## Proteome of Cutibacterium granulosum cells grown anaerobically in peptone–yeast–glucose medium (rows 1–202 of 809)

Cutibacterium granulosum, formerly placed in Propionibacterium, is an anaerobic Gram-positive skin bacterium that ferments sugars to propionate and acetate. Cells of the type strain were grown without oxygen in a peptone–yeast extract–glucose broth to mid-exponential phase. They were broken open in a French press, and the total cell extract was digested and analysed by shotgun mass spectrometry.

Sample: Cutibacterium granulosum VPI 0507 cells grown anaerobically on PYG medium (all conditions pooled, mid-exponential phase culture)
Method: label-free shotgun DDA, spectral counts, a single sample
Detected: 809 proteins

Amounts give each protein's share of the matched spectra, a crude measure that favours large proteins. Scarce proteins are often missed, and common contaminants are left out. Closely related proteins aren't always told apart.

Elongation factor Tu (tuf) [U1G9Y4]: 2.4%; Pyruvate-flavodoxin oxidoreductase (L860_08700) [A0A9X5R0A4]: 2%; Succinate--CoA ligase (sucD) [U1EX27]: 1.6%; Chaperonin GroEL (groEL) [U1F8I4]: 1.5%; Glyceraldehyde-3-phosphate dehydrogenase (H641_06730) [U1EWK7]: 1.3%; Oxaloacetate decarboxylase (H641_04583) [U1FCV3]: 1.3%; Elongation factor G (fusA) [A0A9X5LUN3]: 1.2%; dihydrouracil dehydrogenase (NAD(+)) (H641_03827) [U1GK06]: 1.2%; Fumarate hydratase class II (fumC) [U1FE75]: 1%; Methylmalonyl-CoA carboxyltransferase (H641_04588) [U1EZ43]: 0.9%; Alanine dehydrogenase (H641_02918) [U1F0M3]: 0.86%; methylmalonyl-CoA mutase (H641_07687) [U1GFN7]: 0.86%; 60 kDa chaperonin (H641_06158) [U1FB68]: 0.82%; DNA-directed RNA polymerase subunit beta' (rpoC) [U1GA38]: 0.77%; Succinate dehydrogenase (sdhA) [A0A9X5LTU8]: 0.76%; Enolase (eno) [U1F899]: 0.75%; Acetyl-CoA hydrolase (L860_06380) [A0A9X5R3K9]: 0.73%; Pyruvate kinase (L860_01990) [A0A9X5LWA9]: 0.71%.
Methylmalonyl-CoA epimerase (H641_01898) [U1FEA6]: 0.69%; Uncharacterized protein (L860_00850) [A0A9X5LUT5]: 0.64%; Methylmalonyl-CoA mutase small subunit (L860_09315) [A0A9X5LSR1]: 0.63%; Chaperone protein DnaK (dnaK) [U1FCX6]: 0.57%; Transketolase (L860_08060) [A0A9X5LSZ4]: 0.57%; Fructose-bisphosphate aldolase (L860_09540) [A0A9X5LSS8]: 0.57%; Succinate--CoA ligase (sucC) [U1FB21]: 0.54%; DNA-directed RNA polymerase subunit beta (rpoB) [A0A9X5LVX0]: 0.53%; Malate dehydrogenase (H641_08667) [U1GAN0]: 0.52%; Vitamin B12-dependent ribonucleotide reductase (H641_01046) [U1FF72]: 0.51%; Triosephosphate isomerase (tpiA) [U1GGV1]: 0.5%; Polyribonucleotide nucleotidyltransferase (pnp) [U1F923]: 0.5%; Aspartate ammonia-lyase (aspA) [U1EXG3]: 0.49%; 3-oxoacyl-ACP synthase (L860_07715) [A0A9X5LSS4]: 0.47%; Glutamine synthetase (H641_07422) [U1F9V5]: 0.47%; Glycerol kinase (glpK) [A0A9X5LUC9]: 0.47%; Alpha-ketoglutarate decarboxylase (kgd) [U1F1W3]: 0.46%; Aminotransferase DegT (L860_08845) [A0A9X5LTF0]: 0.45%.
Nucleotide sugar dehydrogenase (H641_03702) [U1GK67]: 0.45%; Phosphoglycerate kinase (pgk) [U1F9C7]: 0.44%; CTP synthase (pyrG) [U1GHT5]: 0.43%; Glycine dehydrogenase (decarboxylating) (gcvP) [A0A9X5LVM4]: 0.42%; Elongation factor Ts (tsf) [U1F3E8]: 0.42%; Isocitrate dehydrogenase (H641_08677) [U1EUH2]: 0.4%; Aspartate--tRNA(Asp/Asn) ligase (aspS) [U1FEL5]: 0.38%; Aconitate hydratase (acnA) [U1GJL3]: 0.38%; Large ribosomal subunit protein uL13 (rplM) [U1G9I8]: 0.38%; Alanine--tRNA ligase (alaS) [A0A9X5LU49]: 0.38%; VWFA domain-containing protein (L860_00785) [A0A9X5R3M5]: 0.38%; Proline--tRNA ligase (proS) [U1F940]: 0.37%; Protein translocase subunit SecA (secA) [U1GM93]: 0.37%; Serine hydroxymethyltransferase (glyA) [U1FBK2]: 0.37%; Aspartate-semialdehyde dehydrogenase (asd) [U1EYL2]: 0.36%; Malolactic enzyme (L860_04915) [A0A9X5R198]: 0.35%; Large ribosomal subunit protein uL22 (rplV) [U1G9Q9]: 0.34%; Large ribosomal subunit protein bL9 (rplI) [A0A9X5R3K1]: 0.34%.
Aminopeptidase N (L860_00670) [A0A9X5R3L7]: 0.34%; Pyruvate, phosphate dikinase (L860_06330) [A0A9X5LTI5]: 0.34%; Inosine-5-monophosphate dehydrogenase (A0A9X5LVL1): 0.33%; 3-oxoacyl-[acyl-carrier-protein] synthase 3 (H641_00814) [U1FFC8]: 0.32%; Small ribosomal subunit protein bS1 (rpsA) [U1GH13]: 0.32%; Trigger factor (tig) [U1FFQ4]: 0.3%; ATP synthase subunit alpha (atpA) [U1GMK3]: 0.29%; Large ribosomal subunit protein uL15 (rplO) [U1GDN6]: 0.29%; Phosphoenolpyruvate-protein phosphotransferase (L860_09580) [A0A9X5R305]: 0.29%; Xaa-Pro aminopeptidase (L860_08150) [A0A9X5LT07]: 0.29%; Valine--tRNA ligase (valS) [A0A9X5LQQ3]: 0.29%; Amine oxidase (H641_05123) [U1FBD3]: 0.28%; Large ribosomal subunit assembly factor BipA (bipA) [U1FAX6]: 0.27%; Glutamate dehydrogenase (L860_02850) [A0A9X5LWN4]: 0.27%; Sugar-binding protein (L860_09065) [A0A9X5R356]: 0.27%; Glutamine--fructose-6-phosphate aminotransferase [isomerizing] (glmS) [A0A9X5R205]: 0.27%; DNA-directed RNA polymerase subunit alpha (rpoA) [U1ETJ2]: 0.27%; Phenylalanine--tRNA ligase beta subunit (pheT) [A0A9X5LWX0]: 0.27%.
Large ribosomal subunit protein uL2 (rplB) [U1F6P6]: 0.27%; CRISPR-associated protein CasC (L860_05625) [A0A9X5LUL6]: 0.27%; GMP synthase [glutamine-hydrolyzing] (guaA) [U1GDI8]: 0.27%; L-lactate dehydrogenase (ldh) [U1FA75]: 0.26%; [acyl-carrier-protein] S-malonyltransferase (L860_07730) [A0A9X5LT60]: 0.25%; 1-phosphofructokinase (L860_08820) [A0A9X5R0Q5]: 0.25%; UDP-N-acetylglucosamine 2-epimerase (L860_08790) [A0A9X5LSY9]: 0.25%; Dihydroxyacetone kinase (L860_00825) [A0A9X5LUN4]: 0.25%; Small ribosomal subunit protein uS19 (rpsS) [U1GDL4]: 0.25%; Energy-dependent translational throttle protein EttA (ettA) [A0A9X5LVB4]: 0.25%; NDP-hexose 4-ketoreductase (H641_05250) [U1FCJ5]: 0.25%; Methylmalonyl-CoA carboxyltransferase (L860_02250) [A0A9X5LUY7]: 0.25%; Methionine--tRNA ligase (metG) [U1EWJ4]: 0.25%; Tricorn protease homolog (L860_05175) [A0A9X5LTN7]: 0.25%; Isoleucine--tRNA ligase (ileS) [A0A9X5LTS6]: 0.24%; ATP synthase subunit beta (atpD) [A0A9X5LU26]: 0.24%; DNA polymerase I (polA) [U1FAR7]: 0.24%; N5-carboxyaminoimidazole ribonucleotide synthase (purK) [A0A9X5LRX1]: 0.24%.
Arginine--tRNA ligase (argS) [A0A9X5LTM4]: 0.24%; Small ribosomal subunit protein uS11 (rpsK) [U1G9K7]: 0.23%; Probable cytosol aminopeptidase (pepA) [A0A9X5LTS8]: 0.23%; Lysophospholipase (L860_04985) [A0A9X5R115]: 0.23%; Cysteine--tRNA ligase (cysS) [U1GFK1]: 0.23%; Dehydrogenase (L860_08840) [A0A9X5LTY0]: 0.23%; Pyruvate dehydrogenase (A0A9X5R426): 0.23%; Dihydroxyacetone kinase (L860_00830) [A0A9X5LW17]: 0.23%; Translation initiation factor IF-2 (infB) [U1F7V0]: 0.23%; Large ribosomal subunit protein bL19 (rplS) [U1EUT1]: 0.23%; Threonine--tRNA ligase (thrS) [A0A9X5LV16]: 0.23%; Glutamyl-tRNA(Gln) amidotransferase subunit A (gatA) [A0A9X5LTY4]: 0.22%; Glycosyltransferase family 1 protein (L860_04240) [A0A9X5LUZ8]: 0.22%; 2-oxoglutarate ferredoxin oxidoreductase subunit alpha (L860_01055) [A0A9X5R1Y1]: 0.22%; Iron-sulfur cluster carrier protein (L860_08140) [A0A9X5LSM9]: 0.21%; Glycerol-3-phosphate dehydrogenase (L860_07085) [A0A9X5LUL8]: 0.21%; Dihydroorotate dehydrogenase 2 (H641_03812) [U1FC64]: 0.21%; HAD family hydrolase (H641_05761) [U1EXL8]: 0.21%.
Cysteine desulfurase (sufC) [U1FFP1]: 0.21%; Histidine--tRNA ligase (L860_04225) [A0A9X5LV86]: 0.21%; Bifunctional purine biosynthesis protein PurH (purH) [U1F9S8]: 0.21%; Large ribosomal subunit protein uL6 (rplF) [U1G9S0]: 0.21%; Large ribosomal subunit protein bL27 (rpmA) [A0A9X5LV20]: 0.21%; DNA gyrase subunit A (gyrA) [U1FDX8]: 0.21%; Tetrapyrrole methylase (L860_07505) [A0A9X5R112]: 0.21%; 2,3,4,5-tetrahydropyridine-2,6-dicarboxylate N-succinyltransferase (dapD) [A0A9X5R0T3]: 0.21%; Glutamate-1-semialdehyde 2,1-aminomutase (hemL) [A0A9X5R4G7]: 0.21%; Pyridoxal 5'-phosphate synthase subunit PdxS (pdxS) [A0A9X5R423]: 0.21%; Cysteine synthase (H641_03205) [U1FCR7]: 0.2%; DoxX family protein (H641_02078) [U1FE81]: 0.2%; Fe-S cluster assembly protein SufB (L860_05210) [A0A9X5R1B2]: 0.2%; Homoserine dehydrogenase (L860_03840) [A0A9X5LU09]: 0.19%; Formate--tetrahydrofolate ligase (fhs) [A0A9X5LTF9]: 0.19%; Glycine--tRNA ligase (glyQS) [U1GP05]: 0.19%; 4-hydroxy-tetrahydrodipicolinate reductase (dapB) [U1EUW9]: 0.19%; Phosphoglucomutase (L860_03985) [A0A9X5R1A4]: 0.19%.
Glucose-6-phosphate isomerase (pgi) [A0A9X5R2Z1]: 0.19%; Dihydrolipoamide acyltransferase (L860_08340) [A0A9X5R0G5]: 0.19%; O-acetylhomoserine aminocarboxypropyltransferase (L860_07210) [A0A9X5LTG9]: 0.19%; Succinate dehydrogenase (H641_00502) [U1GJZ2]: 0.18%; Alpha-1,4 glucan phosphorylase (L860_08970) [A0A9X5LU22]: 0.18%; Inosine-5'-monophosphate dehydrogenase (guaB) [U1EX47]: 0.18%; Signal recognition particle protein (ffh) [U1F8Y4]: 0.18%; precorrin-2 dehydrogenase (L860_07510) [A0A9X5R3H4]: 0.18%; Probable sugar-binding periplasmic protein (H641_05700) [U1EXT0]: 0.18%; Glycosyltransferase, group 1 family protein (H641_03727) [U1GGB8]: 0.18%; Uncharacterized protein (L860_07340) [A0A9X5LT08]: 0.18%; 2,3-bisphosphoglycerate-dependent phosphoglycerate mutase (gpmA) [A0A9X5LT31]: 0.18%; Protein RhsD (H641_09733) [U1ETF4]: 0.18%; Phosphocarrier protein HPr (L860_08830) [A0A9X5R365]: 0.18%; 1,4-alpha-glucan branching enzyme GlgB (glgB) [A0A9X5LV47]: 0.18%; Uncharacterized protein (L860_05815) [A0A9X5LTG3]: 0.18%; Ribosome maturation factor RimP (rimP) [U1GB16]: 0.18%; Small ribosomal subunit protein uS8 (rpsH) [U1GDM9]: 0.18%.
Aminomethyltransferase (gcvT) [U1FAV6]: 0.18%; Phosphoglucosamine mutase (glmM) [U1F6J0]: 0.18%; GMP reductase (guaB1) [A0A9X5LTA2]: 0.18%; (4Fe-4S) protein (L860_08665) [A0A9X5LU36]: 0.18%; Threonine synthase (H641_02028) [U1FE72]: 0.17%; Leucine--tRNA ligase (leuS) [U1EW46]: 0.17%; Multifunctional fusion protein (cpfC) [U1EYM2]: 0.17%; Large ribosomal subunit protein uL4 (rplD) [U1F7X2]: 0.17%; Peptidase M20 dimerisation domain-containing protein (L860_00695) [A0A9X5LVP6]: 0.17%; Aminotransferase (H641_09320) [U1GA28]: 0.17%; Small ribosomal subunit protein uS9 (rpsI) [A0A9X5LV10]: 0.17%; Small ribosomal subunit protein uS2 (rpsB) [U1FGR2]: 0.16%; Thioester domain-containing protein (L860_08350) [A0A9X5LSJ6]: 0.16%; Acetylglucosamine-1-phosphate uridylyltransferase (H641_03647) [U1FDF3]: 0.16%; PTS lactose transporter subunit IIC (L860_08825) [A0A9X5R0Q2]: 0.16%; Adenylosuccinate synthetase (purA) [U1FC49]: 0.16%; Cell wall synthesis protein Wag31 (L860_01970) [A0A9X5LUY9]: 0.16%; Adenine phosphoribosyltransferase (apt) [U1GMX8]: 0.16%.
Aminopeptidase N (L860_02680) [A0A9X5R413]: 0.16%; Large ribosomal subunit protein uL1 (rplA) [U1GDZ8]: 0.16%; Tyrosine--tRNA ligase (tyrS) [U1F7P7]: 0.16%; NADH dehydrogenase subunit G (H641_05913) [U1GDW7]: 0.16%; N-acetyltransferase domain-containing protein (H641_08110) [U1GB94]: 0.16%; DUF5979 domain-containing protein (L860_05800) [A0A9X5LTV4]: 0.16%; Ribonuclease E (H641_06780) [U1F9C3]: 0.16%; Glutamine--tRNA ligase (L860_01220) [A0A9X5LUW8]: 0.16%; Periplasmic binding protein/LacI sugar binding domain-containing protein (H641_09753) [U1F7Q0]: 0.16%; DNA repair protein (L860_04215) [A0A9X5R1H4]: 0.16%; ABC transporter permease (L860_05215) [A0A9X5R1B4]: 0.16%; Dihydrolipoyl dehydrogenase (H641_01386) [U1GNB4]: 0.16%; biotin carboxylase (H641_06855) [U1F989]: 0.16%; Probable endolytic peptidoglycan transglycosylase RlpA (rlpA) [A0A9X5R2V4]: 0.15%; Serine--tRNA ligase (serS) [A0A9X5R0N1]: 0.15%; Biotin carboxyl carrier protein of methylmalonyl-CoA:Pyruvate transcarboxylase (H641_04598) [U1GJH0]: 0.15%; Ribonuclease J (rnj) [U1EUU8]: 0.15%; 1-deoxy-D-xylulose-5-phosphate synthase (dxs) [U1FGB3]: 0.14%.
Ribose-phosphate pyrophosphokinase (prs) [U1F756]: 0.14%; UDP-N-acetylglucosamine pyrophosphorylase (L860_05070) [A0A9X5LTN2]: 0.14%; Cell division protein FtsZ (ftsZ) [A0A9X5R4T2]: 0.14%; Fe-S osidoreductase (L860_08670) [A0A9X5LSH9]: 0.14%; Peptidase M20 dimerisation domain-containing protein (A0A9X5LTE4): 0.14%; Carbamoyl phosphate synthase large chain (carB) [A0A9X5LSU7]: 0.14%; Mannose-1-phosphate guanylyltransferase (H641_06955) [U1EWD7]: 0.14%; NAD(P) transhydrogenase subunit alpha (L860_08065) [A0A9X5LT28]: 0.14%; Large ribosomal subunit protein bL25 (rplY) [U1GE44]: 0.14%; branched-chain-amino-acid transaminase (A0A9X5R1V6): 0.14%; NADH-quinone oxidoreductase subunit G (H641_05908) [U1GHT9]: 0.14%; Zinc-type alcohol dehydrogenase-like protein (L860_08735) [A0A9X5LTD4]: 0.14%; Protoporphyrinogen oxidase (L860_00435) [A0A9X5LUH0]: 0.14%; S-adenosylmethionine synthase (metK) [U1GJ98]: 0.14%; Aspartokinase (L860_06625) [A0A9X5LTA7]: 0.14%; SpaA-like prealbumin fold domain-containing protein (L860_00865) [A0A9X5R1J3]: 0.14%; GTP pyrophosphokinase (L860_04205) [A0A9X5R3E5]: 0.14%; Chaperone protein ClpB (clpB) [U1FBN0]: 0.14%.
Elongation factor 4 (lepA) [U1FA64]: 0.14%; DNA topoisomerase 1 (topA) [A0A9X5R1Q4]: 0.13%; Glycerol-3-phosphate dehydrogenase (L860_07090) [A0A9X5LT61]: 0.13%; AMP-dependent synthetase (L860_02660) [A0A9X5LV91]: 0.13%.

Several enzymes of the Wood–Werkman cycle, the propionate-forming route typical of propionibacteria, rank high: methylmalonyl-CoA mutase and epimerase, methylmalonyl-CoA carboxyltransferase, succinate–CoA ligase and fumarate hydratase. Pyruvate-flavodoxin oxidoreductase, an oxygen-sensitive enzyme of anaerobic pyruvate metabolism, sits near the top alongside elongation factors, chaperonins and glycolytic enzymes.